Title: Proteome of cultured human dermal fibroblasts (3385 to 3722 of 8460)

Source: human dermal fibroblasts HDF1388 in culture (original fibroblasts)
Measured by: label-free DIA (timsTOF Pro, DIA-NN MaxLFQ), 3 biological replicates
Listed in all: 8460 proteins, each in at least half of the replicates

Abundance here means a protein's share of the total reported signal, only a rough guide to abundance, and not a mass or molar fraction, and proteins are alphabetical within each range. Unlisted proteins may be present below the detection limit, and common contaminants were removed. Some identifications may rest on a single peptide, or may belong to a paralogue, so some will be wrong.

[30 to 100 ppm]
Aladin (AAAS)
Phosphatidylserine lipase ABHD16A (ABHD16A)
Peroxisomal acyl-coenzyme A oxidase 2 (ACOX2)
Acylphosphatase-2 (ACYP2)
ADAMTS-like protein 1 (ADAMTSL1)
Adenosylhomocysteinase 3 (AHCYL2)
A-kinase anchor protein 8 (AKAP8)
RAC-beta serine/threonine-protein kinase (AKT2)
Dol-P-Man:Man(5)GlcNAc(2)-PP-Dol alpha-1,3-mannosyltransferase (ALG3)
AMP deaminase 3 (AMPD3)
Amyloid beta A4 precursor protein-binding family B member 1-interacting protein (APBB1IP)
ADP-ribosylation factor GTPase-activating protein 2 (ARFGAP2)
Arfaptin-2 (ARFIP2)
Rho GTPase-activating protein 29 (ARHGAP29)
Rho guanine nucleotide exchange factor 12 (ARHGEF12)
Armadillo repeat-containing X-linked protein 2 (ARMCX2)
Ankyrin repeat and SOCS box protein 8 (ASB8)
Activating signal cointegrator 1 complex subunit 1 (ASCC1)
Autophagy-related protein 16-1 (ATG16L1)
Putative protein ATP11AUN (ATP11AUN)
Renin receptor (ATP6AP2)
V-type proton ATPase 116 kDa subunit a 2 (ATP6V0A2)
Probable phospholipid-transporting ATPase IIA (ATP9A)
Ataxin-3 (ATXN3)
Beta-1,3-glucosyltransferase (B3GLCT)
BAG family molecular chaperone regulator 1 (BAG1)
BAR/IMD domain-containing adapter protein 2 (BAIAP2)
2-oxoisovalerate dehydrogenase subunit alpha, mitochondrial (BCKDHA)
Mitochondrial chaperone BCS1 (BCS1L)
Protein bicaudal D homolog 2 (BICD2)
Dual E2 ubiquitin-conjugating enzyme/E3 ubiquitin-protein ligase BIRC6 (BIRC6)
Biogenesis of lysosome-related organelles complex 1 subunit 5 (BLOC1S5)
Bone morphogenetic protein receptor type-1A (BMPR1A)
BolA-like protein 1 (BOLA1)
3'(2'),5'-bisphosphate nucleotidase 1 (BPNT1)
C1GALT1-specific chaperone 1 (C1GALT1C1)
UPF0598 protein C8orf82 (C8orf82)
Caspase recruitment domain-containing protein 19 (CARD19)
Probable cysteine--tRNA ligase, mitochondrial (CARS2)
Coiled-coil and C2 domain-containing protein 1B (CC2D1B)
Coiled-coil domain-containing protein 134 (CCDC134)
Coiled-coil domain-containing protein 85A (CCDC85A)
CCN family member 1 (CCN1)
CCN family member 2 (CCN2)
CD9 antigen (CD9)
Serine/threonine-protein kinase MRCK alpha (CDC42BPA)
Cyclin-dependent kinase 9 (CDK9)
Cerebellar degeneration-related protein 2-like (CDR2L)
Ceramide transfer protein (CERT1)
MICOS complex subunit MIC25 (CHCHD6)
Claudin domain-containing protein 1 (CLDND1)
Cytochrome c oxidase assembly factor 4 homolog, mitochondrial (COA4)
Conserved oligomeric Golgi complex subunit 6 (COG6)
Collagen alpha-1(XVIII) chain (COL18A1)
COMM domain-containing protein 6 (COMMD6)
Coordinator of PRMT5 and differentiation stimulator (COPRS)
Cytochrome c oxidase subunit 6A1, mitochondrial (COX6A1)
Cytochrome c oxidase subunit 7A2-like, mitochondrial (COX7A2L)
Cytochrome c oxidase subunit 7C, mitochondrial (COX7C)
CREB/ATF bZIP transcription factor (CREBZF)
Protein disulfide isomerase CRELD2 (CRELD2)
CREB-regulated transcription coactivator 1 (CRTC1)
Casein kinase II subunit alpha' (CSNK2A2)
Cleavage stimulation factor subunit 1 (CSTF1)
Cleavage stimulation factor subunit 2 tau variant (CSTF2T)
Catenin alpha-2 (CTNNA2)
RNA polymerase-associated protein CTR9 homolog (CTR9)
Cathepsin S (CTSS)
Cullin-5 (CUL5)
Aspartate--tRNA ligase, mitochondrial (DARS2)
DDB1- and CUL4-associated factor 6 (DCAF6)
DCN1-like protein 3 (DCUN1D3)
ATP-dependent RNA helicase DDX18 (DDX18)
Probable ATP-dependent RNA helicase DDX43 (DDX43)
Probable ATP-dependent RNA helicase DDX56 (DDX56)
Diacylglycerol kinase kappa (DGKK)
Pre-mRNA-splicing factor ATP-dependent RNA helicase DHX16 (DHX16)
Probable ATP-dependent RNA helicase DHX37 (DHX37)
GTP-binding protein Di-Ras1 (DIRAS1)
DnaJ homolog subfamily C member 1 (DNAJC1)
Dedicator of cytokinesis protein 10 (DOCK10)
Dedicator of cytokinesis protein 2 (DOCK2)
Deoxyhypusine hydroxylase (DOHH)
tRNA-dihydrouridine(47) synthase [NAD(P)(+)]-like (DUS3L)
E3 ubiquitin-protein ligase DZIP3 (DZIP3)
Selenocysteine-specific elongation factor (EEFSEC)
Endonuclease/exonuclease/phosphatase family domain-containing protein 1 (EEPD1)
Eukaryotic translation initiation factor 4E type 2 (EIF4E2)
ELMO domain-containing protein 2 (ELMOD2)
Very long chain fatty acid elongase 5 (ELOVL5)
Elongator complex protein 5 (ELP5)
ER membrane protein complex subunit 8 (EMC8)
Protein 4.1 (EPB41)
Band 4.1-like protein 1 (EPB41L1)
Epsin-2 (EPN2)
Endoplasmic reticulum-Golgi intermediate compartment protein 3 (ERGIC3)
Extended synaptotagmin-1 (ESYT1)
Exosome complex component RRP4 (EXOSC2)
Constitutive coactivator of PPAR-gamma-like protein 2 (FAM120C)
Protein FAM234A (FAM234A)
F-box/LRR-repeat protein 8 (FBXL8)
F-box only protein 22 (FBXO22)
Focadhesin (FOCAD)
Protein furry homolog-like (FRYL)
Tissue alpha-L-fucosidase (FUCA1)
RNA-binding protein FXR2 (FXR2)
Tyrosine-protein kinase Fyn (FYN)
Frizzled-7 (FZD7)
Gamma-aminobutyric acid receptor-associated protein-like 2 (GABARAPL2)
N-acetylgalactosamine kinase (GALK2)
Guanidinoacetate N-methyltransferase (GAMT)
ADP-ribosylation factor-binding protein GGA1 (GGA1)
Gamma-glutamylcyclotransferase (GGCT)
Glutaminase liver isoform, mitochondrial (GLS2)
Golgin subfamily A member 4 (GOLGA4)
Golgin subfamily A member 5 (GOLGA5)
Golgin subfamily B member 1 (GOLGB1)
Glypican-6 (GPC6)
G-protein coupled receptor 61 (GPR61)
GRIP1-associated protein 1 (GRIPAP1)
G-rich sequence factor 1 (GRSF1)
Glutamate-rich WD repeat-containing protein 1 (GRWD1)
GSK3B-interacting protein (GSKIP)
Transcription initiation factor IIA subunit 1 (GTF2A1)
Histone acetyltransferase type B catalytic subunit (HAT1)
Histone deacetylase 1 (HDAC1)
HEPACAM family member 2 (HEPACAM2)
Hypoxia-inducible factor 1-alpha inhibitor (HIF1AN)
Adenosine 5'-monophosphoramidase HINT3 (HINT3)
Heme oxygenase 2 (HMOX2)
Heterogeneous nuclear ribonucleoprotein D0 (HNRNPD)
17S U2 SnRNP complex component HTATSF1 (HTATSF1)
Huntingtin-interacting protein K (HYPK)
Antiviral innate immune response effector IFIT1 (IFIT1)
Inositol polyphosphate 5-phosphatase K (INPP5K)
Interleukin-1 receptor-associated kinase 4 (IRAK4)
Iron-sulfur cluster assembly enzyme ISCU (ISCU)
E3 ubiquitin-protein ligase Itchy homolog (ITCH)
Integrin beta-like protein 1 (ITGBL1)
Junctional cadherin 5-associated protein (JCAD)
BTB/POZ domain-containing adapter for CUL3-mediated RhoA degradation protein 3 (KCTD10)
Lysine-specific histone demethylase 1A (KDM1A)
Uncharacterized protein KIAA2013 (KIAA2013)
Kinesin light chain 2 (KLC2)
Kelch-like protein 9 (KLHL9)
Dolichyl-diphosphooligosaccharide--protein glycosyltransferase subunit KCP2 (KRTCAP2)
LanC-like protein 2 (LANCL2)
Ribosomal biogenesis protein LAS1L (LAS1L)
Low density lipoprotein receptor adapter protein 1 (LDLRAP1)
Phospholysine phosphohistidine inorganic pyrophosphate phosphatase (LHPP)
Protein lin-7 homolog C (LIN7C)
Protein LSM12 (LSM12)
Protein LSM14 homolog A (LSM14A)
Core histone macro-H2A.2 (MACROH2A2)
Endoplasmic reticulum mannosyl-oligosaccharide 1,2-alpha-mannosidase (MAN1B1)
MAP kinase-activated protein kinase 3 (MAPKAPK3)
Methyl-CpG-binding protein 2 (MECP2)
Mediator of RNA polymerase II transcription subunit 25 (MED25)
Mesenteric estrogen-dependent adipogenesis protein (MEDAG)
tRNA (guanine-N(7)-)-methyltransferase (METTL1)
Motile sperm domain-containing protein 2 (MOSPD2)
Helicase MOV-10 (MOV10)
Large ribosomal subunit protein bL17m (MRPL17)
Large ribosomal subunit protein uL24m (MRPL24)
Large ribosomal subunit protein uL30m (MRPL30)
Large ribosomal subunit protein mL41 (MRPL41)
Large ribosomal subunit protein mL66 (MRPS18A)
Small ribosomal subunit protein mS25 (MRPS25)
Small ribosomal subunit protein uS7m (MRPS7)
Methionine-R-sulfoxide reductase B2, mitochondrial (MSRB2)
Methionine synthase (MTR)
Diphosphomevalonate decarboxylase (MVD)
Mevalonate kinase (MVK)
Nuclear cap-binding protein subunit 1 (NCBP1)
Nuclear receptor coactivator 5 (NCOA5)
NADH dehydrogenase [ubiquinone] iron-sulfur protein 4, mitochondrial (NDUFS4)
Nuclear factor 1 C-type (NFIC)
NF-kappa-B inhibitor beta (NFKBIB)
Neuroguidin (NGDN)
Ninein (NIN)
NF-kappa-B-activating protein (NKAP)
Nucleolar protein 9 (NOP9)
Nuclear receptor-binding protein 2 (NRBP2)
Oxidized purine nucleoside triphosphate hydrolase (NUDT1)
Bis(5'-nucleosyl)-tetraphosphatase [asymmetrical] (NUDT2)
ADP-ribose pyrophosphatase, mitochondrial (NUDT9)
Nucleoporin NUP35 (NUP35)
Nucleoporin p58/p45 (NUP58)
Nuclear RNA export factor 1 (NXF1)
O9999-6
2'-5'-oligoadenylate synthase 3 (OAS3)
Protein odr-4 homolog (ODR4)
Opioid growth factor receptor (OGFR)
Oxysterol-binding protein-related protein 5 (OSBPL5)
Osteopetrosis-associated transmembrane protein 1 (OSTM1)
Platelet-activating factor acetylhydrolase 2, cytoplasmic (PAFAH2)
Serine/threonine-protein kinase PAK 4 (PAK4)
PALM2-AKAP2 fusion protein (PALM2AKAP2)
Protein PALS1 (PALS1)
Bifunctional 3'-phosphoadenosine 5'-phosphosulfate synthase 2 (PAPSS2)
Protein PAT1 homolog 1 (PATL1)
Protocadherin-18 (PCDH18)
Protocadherin gamma-B5 (PCDHGB5)
Platelet-derived growth factor D (PDGFD)
[Pyruvate dehydrogenase [acetyl-transferring]]-phosphatase 1, mitochondrial (PDP1)
E3 ubiquitin-protein ligase PDZRN3 (PDZRN3)
Geranylgeranyl transferase type-1 subunit beta (PGGT1B)
Phosphorylated adapter RNA export protein (PHAX)
1-phosphatidylinositol 4,5-bisphosphate phosphodiesterase gamma-1 (PLCG1)
Pleiotropic regulator 1 (PLRG1)
DNA-directed RNA polymerase II subunit RPB1 (POLR2A)
DNA-directed RNA polymerases I, II, and III subunit RPABC1 (POLR2E)
DNA-directed RNA polymerases I, II, and III subunit RPABC3 (POLR2H)
DNA-directed RNA polymerases I, II, and III subunit RPABC4 (POLR2K)
Ribonuclease P/MRP protein subunit POP5 (POP5)
POTE ankyrin domain family member F (POTEF)
Amidophosphoribosyltransferase (PPAT)
Inositol hexakisphosphate and diphosphoinositol-pentakisphosphate kinase 2 (PPIP5K2)
Protein phosphatase 1B (PPM1B)
Nuclear inhibitor of protein phosphatase 1 (PPP1R8)
Proline-rich protein PRCC (PRCC)
PR domain-containing protein 11 (PRDM11)
Protein kinase C delta type (PRKCD)
Protein kinase C iota type (PRKCI)
Prominin-2 (PROM2)
U4/U6 small nuclear ribonucleoprotein Prp3 (PRPF3)
Protein PRRC2A (PRRC2A)
Peroxiredoxin-like 2C (PRXL2C)
Presenilin-1 (PSEN1)
Polypyrimidine tract-binding protein 3 (PTBP3)
Phosphatidylserine synthase 1 (PTDSS1)
Phosphatidylglycerophosphatase and protein-tyrosine phosphatase 1 (PTPMT1)
Tyrosine-protein phosphatase non-receptor type 13 (PTPN13)
Pyrroline-5-carboxylate reductase 3 (PYCR3)
Sulfhydryl oxidase 1 (QSOX1)
Ras-related protein Rab-4A (RAB4A)
Rab GTPase-binding effector protein 2 (RABEP2)
Rab9 effector protein with kelch motifs (RABEPK)
Ras GTPase-activating protein nGAP (RASAL2)
Retinol dehydrogenase 5 (RDH5)
Receptor expression-enhancing protein 3 (REEP3)
Antiviral innate immune response receptor RIG-I (RIGI)
RILP-like protein 1 (RILPL1)
Required for meiotic nuclear division protein 1 homolog (RMND1)
RNA polymerase-associated protein RTF1 homolog (RTF1)
Reticulon-2 (RTN2)
Reticulon-3 (RTN3)
Protein S100-A3 (S100A3)
U4/U6.U5 tri-snRNP-associated protein 1 (SART1)
SR-related and CTD-associated factor 4 (SCAF4)
Secretory carrier-associated membrane protein 4 (SCAMP4)
Nucleoporin SEH1 (SEH1L)
Semaphorin-3C (SEMA3C)
Actin-histidine N-methyltransferase (SETD3)
E3 ubiquitin-protein ligase SIAH2 (SIAH2)
Signal-induced proliferation-associated 1-like protein 1 (SIPA1L1)
Solute carrier family 2, facilitated glucose transporter member 10 (SLC2A10)
High affinity cationic amino acid transporter 1 (SLC7A1)
Stromal membrane-associated protein 2 (SMAP2)
SWI/SNF-related matrix-associated actin-dependent regulator of chromatin subfamily A member 5 (SMARCA5)
SWI/SNF-related matrix-associated actin-dependent regulator of chromatin subfamily E member 1 (SMARCE1)
SPARC-related modular calcium-binding protein 1 (SMOC1)
U2 small nuclear ribonucleoprotein B'' (SNRPB2)
Sorting nexin-29 (SNX29)
Sterol O-acyltransferase 1 (SOAT1)
Spindlin-1 (SPIN1)
SPRY domain-containing protein 4 (SPRYD4)
Splicing regulatory glutamine/lysine-rich protein 1 (SREK1)
Signal recognition particle 19 kDa protein (SRP19)
Serine racemase (SRR)
StAR-related lipid transfer protein 5 (STARD5)
Signal transducer and activator of transcription 5A (STAT5A)
Double-stranded RNA-binding protein Staufen homolog 1 (STAU1)
Striatin-4 (STRN4)
Syntaxin-10 (STX10)
Syntaxin-2 (STX2)
Syntaxin-binding protein 4 (STXBP4)
Transcription elongation factor SPT4 (SUPT4H1)
Transcription elongation factor SPT6 (SUPT6H)
Pre-mRNA-splicing factor SYF2 (SYF2)
Synaptojanin-2-binding protein (SYNJ2BP)
Translational activator of cytochrome c oxidase 1 (TACO1)
Serine/threonine-protein kinase TAO1 (TAOK1)
TBC1 domain family member 22A (TBC1D22A)
TRPM8 channel-associated factor 1 (TCAF1)
Ribosome quality control complex subunit TCF25 (TCF25)
T-cell leukemia/lymphoma protein 1A (TCL1A)
Thrombospondin type-1 domain-containing protein 4 (THSD4)
tRNA (guanine(6)-N(2))-methyltransferase THUMP3 (THUMPD3)
Thymocyte nuclear protein 1 (THYN1)
Complex I assembly factor TIMMDC1, mitochondrial (TIMMDC1)
Bax inhibitor 1 (TMBIM6)
Transmembrane protein 120A (TMEM120A)
Transmembrane protein 201 (TMEM201)
Transmembrane protein 237 (TMEM237)
Transmembrane protein 245 (TMEM245)
Transmembrane protein 35B (TMEM35B)
Tensin-2 (TNS2)
DNA topoisomerase 2-alpha (TOP2A)
EKC/KEOPS complex subunit TP53RK (TP53RK)
Tumor necrosis factor receptor type 1-associated DEATH domain protein (TRADD)
Trafficking protein particle complex subunit 6B (TRAPPC6B)
Tripartite motif-containing protein 16 (TRIM16)
Tripartite motif-containing protein 3 (TRIM3)
E3 ubiquitin-protein ligase TRIM32 (TRIM32)
E3 ubiquitin-protein ligase TRIM38 (TRIM38)
E3 ubiquitin-protein ligase TRIM56 (TRIM56)
Thyroid receptor-interacting protein 11 (TRIP11)
Triple QxxK/R motif-containing protein (TRIQK)
Transient receptor potential cation channel subfamily V member 2 (TRPV2)
Hamartin (TSC1)
Tetratricopeptide repeat protein 21B (TTC21B)
Tetratricopeptide repeat protein 7B (TTC7B)
Tetratricopeptide repeat protein 9C (TTC9C)
Gamma-tubulin complex component 2 (TUBGCP2)
Tubby-related protein 3 (TULP3)
NEDD8-conjugating enzyme UBE2F (UBE2F)
Ubiquilin-1 (UBQLN1)
Uridine-cytidine kinase 2 (UCK2)
Cytochrome b-c1 complex subunit 9 (UQCR10)
U3 small nucleolar RNA-associated protein 15 homolog (UTP15)
von Hippel-Lindau disease tumor suppressor (VHL)
Vacuolar protein sorting-associated protein 37A (VPS37A)
Vacuolar protein sorting-associated protein 41 homolog (VPS41)
Syndetin (VPS50)
Vacuolar protein sorting-associated protein 52 homolog (VPS52)
WW domain-binding protein 11 (WBP11)
WD repeat domain phosphoinositide-interacting protein 3 (WDR45B)
DNA repair protein complementing XP-C cells (XPC)
Tyrosine--tRNA ligase, mitochondrial (YARS2)
Protein YIPF2 (YIPF2)
ATP-dependent zinc metalloprotease YME1L1 (YME1L1)
3'-5' RNA helicase YTHDC2 (YTHDC2)
Zinc finger CCCH domain-containing protein 4 (ZC3H4)
Zinc finger CCCH domain-containing protein 7B (ZC3H7B)
Zinc finger RNA-binding protein (ZFR)
Zinc finger protein 330 (ZNF330)
Zinc finger protein 462 (ZNF462)